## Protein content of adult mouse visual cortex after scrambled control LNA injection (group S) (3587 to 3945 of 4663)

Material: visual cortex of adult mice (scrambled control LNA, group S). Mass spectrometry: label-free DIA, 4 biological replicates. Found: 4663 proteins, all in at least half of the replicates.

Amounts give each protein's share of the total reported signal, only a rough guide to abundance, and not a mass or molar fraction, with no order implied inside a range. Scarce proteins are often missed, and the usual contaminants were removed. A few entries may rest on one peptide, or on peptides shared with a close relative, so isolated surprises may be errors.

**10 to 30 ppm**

| gene | protein |
| --- | --- |
| Abhd11 | sn-1-specific diacylglycerol lipase ABHD11 |
| Abhd17a | Alpha/beta hydrolase domain-containing protein 17A |
| Abhd17b | Alpha/beta hydrolase domain-containing protein 17B |
| Acot2 | Acyl-coenzyme A thioesterase 2, mitochondrial |
| Acsl5 | Long-chain-fatty-acid--CoA ligase 5 |
| Actl6a | Actin-like protein 6A |
| Adcy2 | Adenylate cyclase type 2 |
| Adgrl2 | Adhesion G protein-coupled receptor L2 |
| Ago1 | Protein argonaute-1 |
| Agpat4 | 1-acyl-sn-glycerol-3-phosphate acyltransferase delta |
| Akap10 | A-kinase anchor protein 10, mitochondrial |
| Akr1b8 | Aldose reductase-related protein 2 |
| Ankrd28 | Serine/threonine-protein phosphatase 6 regulatory ankyrin repeat subunit A |
| Ankrd63 | Ankyrin repeat domain-containing protein 63 |
| Anln | Anillin |
| Anpep | Aminopeptidase N |
| Ap3b1 | AP-3 complex subunit beta-1 |
| Ap3m1 | AP-3 complex subunit mu-1 |
| Apba2 | Amyloid-beta A4 precursor protein-binding family A member 2 |
| Apc | Adenomatous polyposis coli protein |
| Arf2 | ADP-ribosylation factor 2 |
| Arfgap3 | ADP-ribosylation factor GTPase-activating protein 3 |
| Arfgef1 | Brefeldin A-inhibited guanine nucleotide-exchange protein 1 |
| Arhgap25 | Rho GTPase-activating protein 25 |
| Arhgap5 | Rho GTPase-activating protein 5 |
| Arhgef17 | Rho guanine nucleotide exchange factor 17 |
| Arih1 | E3 ubiquitin-protein ligase ARIH1 |
| Arl2 | ADP-ribosylation factor-like protein 2 |
| Arvcf | Splicing regulator ARVCF |
| As3mt | Arsenite methyltransferase |
| Asic1 | Acid-sensing ion channel 1 |
| Ate1 | Arginyl-tRNA--protein transferase 1 |
| Atg2b | Autophagy-related protein 2 homolog B |
| Atp2c1 | Calcium-transporting ATPase type 2C member 1 |
| Atrn | Attractin |
| Bag3 | BAG family molecular chaperone regulator 3 |
| Bag4 | BAG family molecular chaperone regulator 4 |
| Bcl11a | BCL11 transcription factor A |
| Bcl2l1 | Bcl-2-like protein 1 |
| Bzw2 | eIF5-mimic protein 1 |
| Cacna1c/Cacna1d | Voltage-dependent L-type calcium channel subunit alpha-1C |
| Cacnb1 | Voltage-dependent L-type calcium channel subunit beta-1 |
| Cad | Multifunctional protein CAD |
| Camlg | Guided entry of tail-anchored proteins factor CAMLG |
| Capg | Macrophage-capping protein |
| Cars2 | Probable cysteine--tRNA ligase, mitochondrial |
| Cav1 | Caveolin-1 |
| Ccdc127 | Coiled-coil domain-containing protein 127 |
| Ccdc92 | Coiled-coil domain-containing protein 92 |
| Cdc23 | Cell division cycle protein 23 homolog |
| Cdc5l | Cell division cycle 5-like protein |
| Cdh11 | Cadherin-11 |
| Cdh8 | Cadherin-8 |
| Cdk17 | Cyclin-dependent kinase 17 |
| Cdk5r2 | Cyclin-dependent kinase 5 activator 2 |
| Chchd7 | Coiled-coil-helix-coiled-coil-helix domain-containing protein 7 |
| Chkb | Choline/ethanolamine kinase |
| Chmp7 | Charged multivesicular body protein 7 |
| Chn2 | Beta-chimaerin |
| Clpb | Mitochondrial disaggregase |
| Clptm1l | Lipid scramblase CLPTM1L |
| Cmip | C-Maf-inducing protein |
| Cntn3 | Contactin-3 |
| Commd5 | COMM domain-containing protein 5 |
| Commd9 | COMM domain-containing protein 9 |
| Cops7b | COP9 signalosome complex subunit 7b |
| Coq7 | NADPH-dependent 3-demethoxyubiquinone 3-hydroxylase, mitochondrial |
| Cpne8 | Copine-8 |
| Cpne9 | Copine-9 |
| Crbn | Protein cereblon |
| Crot | Peroxisomal carnitine O-octanoyltransferase |
| Cryzl2 | Quinone oxidoreductase-like protein 2 |
| Csad | Cysteine sulfinic acid decarboxylase |
| Csnk1g3 | Casein kinase I isoform gamma-3 |
| Ctnnbip1 | Beta-catenin-interacting protein 1 |
| Ctnnbl1 | Beta-catenin-like protein 1 |
| Ctps2 | CTP synthase 2 |
| Ctsa | Lysosomal protective protein |
| Ctsh | Pro-cathepsin H |
| Cuedc2 | CUE domain-containing protein 2 |
| Cul4a | Cullin-4A |
| Cyp2d26 | Cytochrome P450 2D26 |
| Dag1 | Dystroglycan 1 |
| Daglb | Diacylglycerol lipase-beta |
| Dars2 | Aspartate--tRNA ligase, mitochondrial |
| Ddx42 | ATP-dependent RNA helicase DDX42 |
| Dennd11 | DENN domain-containing protein 11 |
| Dglucy | D-glutamate cyclase, mitochondrial |
| Diaph1 | Protein diaphanous homolog 1 |
| Diaph2 | Protein diaphanous homolog 2 |
| Dkk3 | Dickkopf-related protein 3 |
| Dmwd | Dystrophia myotonica WD repeat-containing protein |
| Dnajb14 | DnaJ homolog subfamily B member 14 |
| Dock4 | Dedicator of cytokinesis protein 4 |
| Dpp7 | Dipeptidyl peptidase 2 |
| Dpp9 | Dipeptidyl peptidase 9 |
| Dusp14 | Dual specificity protein phosphatase 14 |
| Ecsit | Evolutionarily conserved signaling intermediate in Toll pathway, mitochondrial |
| Efl1 | Elongation factor-like GTPase 1 |
| Efnb1 | Ephrin-B1 |
| Egfr | Epidermal growth factor receptor |
| Ehbp1 | EH domain-binding protein 1 |
| Eif2a | Eukaryotic translation initiation factor 2A |
| Eif2b1 | Translation initiation factor eIF2B subunit alpha |
| Eif2b2 | Translation initiation factor eIF2B subunit beta |
| Eif2b5 | Translation initiation factor eIF2B subunit epsilon |
| Eif5b | Eukaryotic translation initiation factor 5B |
| Elmo1 | Engulfment and cell motility protein 1 |
| Elmod1 | ELMO domain-containing protein 1 |
| Elp3 | Elongator complex protein 3 |
| Eps15 | Epidermal growth factor receptor substrate 15 |
| Erlin1 | Erlin-1 |
| Evl | Ena/VASP-like protein |
| Fam3c | Protein FAM3C |
| Fam91a1 | Protein FAM91A1 |
| Fbh1 | F-box DNA helicase 1 |
| Fdxr | NADPH:adrenodoxin oxidoreductase, mitochondrial |
| Fhip1b | FHF complex subunit HOOK-interacting protein 1B |
| Fhit | Bis(5'-adenosyl)-triphosphatase |
| Flnc | Filamin-C |
| Flrt2 | Leucine-rich repeat transmembrane protein FLRT2 |
| Fntb | Protein farnesyltransferase subunit beta |
| Fxr1 | RNA-binding protein FXR1 |
| Gapvd1 | GTPase-activating protein and VPS9 domain-containing protein 1 |
| Gar1 | H/ACA ribonucleoprotein complex subunit 1 |
| Gdpgp1 | GDP-D-glucose phosphorylase 1 |
| Gfer | FAD-linked sulfhydryl oxidase ALR |
| Glcci1 | Glucocorticoid-induced transcript 1 protein |
| Glyr1 | Cytokine-like nuclear factor N-PAC |
| Gng11 | Guanine nucleotide-binding protein G(I)/G(S)/G(O) subunit gamma-11 |
| Golga7 | Golgin subfamily A member 7 |
| Golph3 | Golgi phosphoprotein 3 |
| Gosr2 | Golgi SNAP receptor complex member 2 |
| Gpc4 | Glypican-4 |
| Gpr162 | Probable G-protein coupled receptor 162 |
| Grik2 | Glutamate receptor ionotropic, kainate 2 |
| Grik3 | Glutamate receptor ionotropic, kainate 3 |
| Grm1 | Metabotropic glutamate receptor 1 |
| Grsf1 | G-rich sequence factor 1 |
| Gsdme | Gasdermin-E |
| Gstm2 | Glutathione S-transferase Mu 2 |
| Gtf2f2 | General transcription factor IIF subunit 2 |
| H2ax | Histone H2AX |
| Haghl | Hydroxyacylglutathione hydrolase-like protein |
| Hdac4 | Histone deacetylase 4 |
| Hddc2 | 5'-deoxynucleotidase HDDC2 |
| Hdgfl2 | Hepatoma-derived growth factor-related protein 2 |
| Heatr5b | HEAT repeat-containing protein 5B |
| Hikeshi | Protein Hikeshi |
| Hrh1 | Histamine H1 receptor |
| Hspa13 | Heat shock 70 kDa protein 13 |
| Ica1 | Islet cell autoantigen 1 |
| Ids | Iduronate 2-sulfatase |
| Ift25 | Intraflagellar transport protein 25 homolog |
| Il1rapl1 | Interleukin-1 receptor accessory protein-like 1 |
| Inf2 | Inverted formin-2 |
| Iqgap1 | Ras GTPase-activating-like protein IQGAP1 |
| Isg15 | Ubiquitin-like protein ISG15 |
| Itih3 | Inter-alpha-trypsin inhibitor heavy chain H3 |
| Jph3 | Junctophilin-3 |
| Jup | Junction plakoglobin |
| Kcnc2 | Voltage-gated potassium channel KCNC2 |
| Kcnj11 | ATP-sensitive inward rectifier potassium channel 11 |
| Kcnj9 | G protein-activated inward rectifier potassium channel 3 |
| Lama2 | Laminin subunit alpha-2 |
| Lars2 | Probable leucine--tRNA ligase, mitochondrial |
| Ldah | Lipid droplet-associated hydrolase |
| Lgmn | Legumain |
| Lhpp | Phospholysine phosphohistidine inorganic pyrophosphate phosphatase |
| Limch1 | LIM and calponin homology domains-containing protein 1 |
| Lmcd1 | LIM and cysteine-rich domains protein 1 |
| Lrrc75a | Leucine-rich repeat-containing protein 75A |
| Lrrc8c | Volume-regulated anion channel subunit LRRC8C |
| Lrrtm4 | Leucine-rich repeat transmembrane neuronal protein 4 |
| Lsm14b | Protein LSM14 homolog B |
| Lynx1 | Ly-6/neurotoxin-like protein 1 |
| Lyz2 | Lysozyme C-2 |
| Lzts1 | Leucine zipper putative tumor suppressor 1 |
| Map2k7 | Dual specificity mitogen-activated protein kinase kinase 7 |
| Mcat | Malonyl-CoA-acyl carrier protein transacylase, mitochondrial |
| Mef2d | Myocyte-specific enhancer factor 2D |
| Mest | Mesoderm-specific transcript protein |
| Mfsd4a | Major facilitator superfamily domain-containing protein 4A |
| Mgrn1 | E3 ubiquitin-protein ligase MGRN1 |
| Mipep | Mitochondrial intermediate peptidase |
| Mlip | Muscular LMNA-interacting protein |
| Mllt11 | Protein AF1q |
| Mlycd | Malonyl-CoA decarboxylase, mitochondrial |
| Mmgt1 | ER membrane protein complex subunit 5 |
| Mms19 | MMS19 nucleotide excision repair protein homolog |
| Mrpl1 | Large ribosomal subunit protein uL1m |
| Mrpl10 | Large ribosomal subunit protein uL10m |
| Mrpl11 | Large ribosomal subunit protein uL11m |
| Mrpl27 | Large ribosomal subunit protein bL27m |
| Mrpl3 | Large ribosomal subunit protein uL3m |
| Mrpl38 | Large ribosomal subunit protein mL38 |
| Mrpl43 | Large ribosomal subunit protein mL43 |
| Mrpl44 | Large ribosomal subunit protein mL44 |
| Mrpl50 | Large ribosomal subunit protein mL50 |
| Mrpl53 | Large ribosomal subunit protein mL53 |
| Mrpl55 | Large ribosomal subunit protein mL55 |
| Mrps11 | Small ribosomal subunit protein uS11m |
| Mrps6 | Small ribosomal subunit protein bS6m |
| Mta2 | Metastasis-associated protein MTA2 |
| Mtpap | Poly(A) RNA polymerase, mitochondrial |
| Mybbp1a | Myb-binding protein 1A |
| Mycbp | c-Myc-binding protein |
| Naa25 | N-alpha-acetyltransferase 25, NatB auxiliary subunit |
| Naa50 | N-alpha-acetyltransferase 50 |
| Nck1 | SH2/SH3 adapter protein Nck1 |
| Nipa1 | Magnesium transporter NIPA1 |
| Nkiras1 | NF-kappa-B inhibitor-interacting Ras-like protein 1 |
| Nlrx1 | NLR family member X1 |
| Npc2 | NPC intracellular cholesterol transporter 2 |
| Npl | N-acetylneuraminate lyase |
| Nptx2 | Neuronal pentraxin-2 |
| Nr3c2 | Mineralocorticoid receptor |
| Ntaq1 | Protein N-terminal glutamine amidohydrolase |
| Ntng1 | Netrin-G1 |
| Nucb2 | Nucleobindin-2 |
| Nudcd1 | NudC domain-containing protein 1 |
| Nudt16l1 | Tudor-interacting repair regulator protein |
| Nup155 | Nuclear pore complex protein Nup155 |
| Nup210 | Nuclear pore membrane glycoprotein 210 |
| Ostf1 | Osteoclast-stimulating factor 1 |
| Oxsm | 3-oxoacyl-[acyl-carrier-protein] synthase, mitochondrial |
| P01843 | Ig lambda-1 chain C region |
| P06330 | Ig heavy chain V region AC38 205.12 |
| Pacsin3 | Protein kinase C and casein kinase II substrate protein 3 |
| Paox | Peroxisomal N(1)-acetyl-spermine/spermidine oxidase |
| Pcmtd1 | Protein-L-isoaspartate O-methyltransferase domain-containing protein 1 |
| Pdlim1 | PDZ and LIM domain protein 1 |
| Pex14 | Peroxisomal membrane protein PEX14 |
| Pgm2 | Phosphopentomutase |
| Phactr3 | Phosphatase and actin regulator 3 |
| Pip4p1 | Type 1 phosphatidylinositol 4,5-bisphosphate 4-phosphatase |
| Pir | Pirin |
| Pisd | Phosphatidylserine decarboxylase proenzyme, mitochondrial |
| Pkn1 | Serine/threonine-protein kinase N1 |
| Pla2g15 | Lysosomal phospholipase A and acyltransferase |
| Plcb3 | 1-phosphatidylinositol 4,5-bisphosphate phosphodiesterase beta-3 |
| Plekhb1 | Pleckstrin homology domain-containing family B member 1 |
| Plg | Plasminogen |
| Plpp6 | Polyisoprenoid diphosphate/phosphate phosphohydrolase PLPP6 |
| Plscr3 | Phospholipid scramblase 3 |
| Plxnd1 | Plexin-D1 |
| Podxl2 | Podocalyxin-like protein 2 |
| Polr2h | DNA-directed RNA polymerases I, II, and III subunit RPABC3 |
| Ppig | Peptidyl-prolyl cis-trans isomerase G |
| Ppm1l | Protein phosphatase 1L |
| Ppp1r12b | Protein phosphatase 1 regulatory subunit 12B |
| Ppp1r13b | Apoptosis-stimulating of p53 protein 1 |
| Ppp4r4 | Serine/threonine-protein phosphatase 4 regulatory subunit 4 |
| Prcp | Lysosomal Pro-X carboxypeptidase |
| Prkra | Interferon-inducible double-stranded RNA-dependent protein kinase activator A |
| Prpf4 | U4/U6 small nuclear ribonucleoprotein Prp4 |
| Prpf6 | Pre-mRNA-processing factor 6 |
| Ptdss2 | Phosphatidylserine synthase 2 |
| Ptp4a2 | Protein tyrosine phosphatase type IVA 2 |
| Ptpmt1 | Phosphatidylglycerophosphatase and protein-tyrosine phosphatase 1 |
| Ptpre | Receptor-type tyrosine-protein phosphatase epsilon |
| Ptprj | Receptor-type tyrosine-protein phosphatase eta |
| Ptrhd1 | Putative peptidyl-tRNA hydrolase PTRHD1 |
| Pyurf | Protein preY, mitochondrial |
| Q9CYI0 | Protein Njmu-R1 |
| Rab11fip2 | Rab11 family-interacting protein 2 |
| Rab2b | Ras-related protein Rab-2B |
| Rab30 | Ras-related protein Rab-30 |
| Rae1 | mRNA export factor |
| Ralyl | RNA-binding Raly-like protein |
| Rbm25 | RNA-binding protein 25 |
| Rbsn | Rabenosyn-5 |
| Rcan2 | Calcipressin-2 |
| Rims2 | Regulating synaptic membrane exocytosis protein 2 |
| Ripor1 | Rho family-interacting cell polarization regulator 1 |
| Rmc1 | Regulator of MON1-CCZ1 complex |
| Rnf126 | E3 ubiquitin-protein ligase RNF126 |
| Rpl22l1 | Ribosomal protein eL22-like 1 |
| S100a10 | Protein S100-A10 |
| Sacs | Sacsin |
| Satb1 | DNA-binding protein SATB1 |
| Scfd2 | Sec1 family domain-containing protein 2 |
| Scg3 | Secretogranin-3 |
| Scpep1 | Retinoid-inducible serine carboxypeptidase |
| Sdf2 | Stromal cell-derived factor 2 |
| Sdhaf4 | Succinate dehydrogenase assembly factor 4, mitochondrial |
| Sec11c | Signal peptidase complex catalytic subunit SEC11C |
| Sec63 | Translocation protein SEC63 homolog |
| Sel1l | Protein sel-1 homolog 1 |
| Selenow | Selenoprotein W |
| Serpinc1 | Antithrombin-III |
| Serpinf2 | Alpha-2-antiplasmin |
| Serpinh1 | Serpin H1 |
| Sh2b1 | SH2B adapter protein 1 |
| Shoc2 | Leucine-rich repeat protein SHOC-2 |
| Sidt1 | SID1 transmembrane family member 1 |
| Sirt5 | NAD-dependent protein deacylase sirtuin-5, mitochondrial |
| Slc20a2 | Sodium-dependent phosphate transporter 2 |
| Slc25a40 | Mitochondrial glutathione transporter SLC25A40 |
| Slc39a12 | Zinc transporter ZIP12 |
| Slc4a8 | Electroneutral sodium bicarbonate exchanger 1 |
| Slc7a10 | Asc-type amino acid transporter 1 |
| Snap23 | Synaptosomal-associated protein 23 |
| Snapin | SNARE-associated protein Snapin |
| Snrpb2 | U2 small nuclear ribonucleoprotein B'' |
| Snw1 | SNW domain-containing protein 1 |
| Snx16 | Sorting nexin-16 |
| Sorcs2 | VPS10 domain-containing receptor SorCS2 |
| Sorcs3 | VPS10 domain-containing receptor SorCS3 |
| Spata2l | Spermatogenesis-associated protein 2-like protein |
| Spcs3 | Signal peptidase complex subunit 3 |
| Spock1 | Testican-1 |
| Stam2 | Signal transducing adapter molecule 2 |
| Stk38l | Serine/threonine-protein kinase 38-like |
| Sugp2 | SURP and G-patch domain-containing protein 2 |
| Suox | Sulfite oxidase, mitochondrial |
| Supt5h | Transcription elongation factor SPT5 |
| Surf1 | Surfeit locus protein 1 |
| Swi5 | DNA repair protein SWI5 homolog |
| Syap1 | Synapse-associated protein 1 |
| Syt11 | Synaptotagmin-11 |
| Sytl2 | Synaptotagmin-like protein 2 |
| Taok2 | Serine/threonine-protein kinase TAO2 |
| Tbc1d15 | TBC1 domain family member 15 |
| Tbcd | Tubulin-specific chaperone D |
| Tbcel | Tubulin-specific chaperone cofactor E-like protein |
| Tesc | Calcineurin B homologous protein 3 |
| Thtpa | Thiamine-triphosphatase |
| Tlcd4 | TLC domain-containing protein 4 |
| Tmx1 | Thioredoxin-related transmembrane protein 1 |
| Tnc | Tenascin |
| Tnpo1 | Transportin-1 |
| Tns3 | Tensin-3 |
| Tpd52l1 | Tumor protein D53 |
| Trir | Telomerase RNA component interacting RNase |
| Tsc1 | Hamartin |
| Tspyl4 | Testis-specific Y-encoded-like protein 4 |
| Ttc38 | Tetratricopeptide repeat protein 38 |
| Ttyh3 | Protein tweety homolog 3 |
| Ube2g1 | Ubiquitin-conjugating enzyme E2 G1 |
| Ubqln4 | Ubiquilin-4 |
| Ubxn4 | UBX domain-containing protein 4 |
| Usp4 | Ubiquitin carboxyl-terminal hydrolase 4 |
| Usp8 | Ubiquitin carboxyl-terminal hydrolase 8 |
| Vps33b | Vacuolar protein sorting-associated protein 33B |
| Vps35l | VPS35 endosomal protein-sorting factor-like |
| Vps36 | Vacuolar protein-sorting-associated protein 36 |
| Vti1a | Vesicle transport through interaction with t-SNAREs homolog 1A |
| Vwa1 | von Willebrand factor A domain-containing protein 1 |
| Washc1 | WASH complex subunit 1 |
| Washc2 | WASH complex subunit 2 |
| Wbp11 | WW domain-binding protein 11 |
| Xdh | Xanthine dehydrogenase/oxidase |
| Ythdf1 | YTH domain-containing family protein 1 |
| Zdhhc5 | Palmitoyltransferase ZDHHC5 |
| Zfyve1 | Zinc finger FYVE domain-containing protein 1 |
| Znf638 | Zinc finger protein 638 |
| Zranb2 | Zinc finger Ran-binding domain-containing protein 2 |
| Zwint | Outer kinetochore KNL1 complex subunit ZWINT |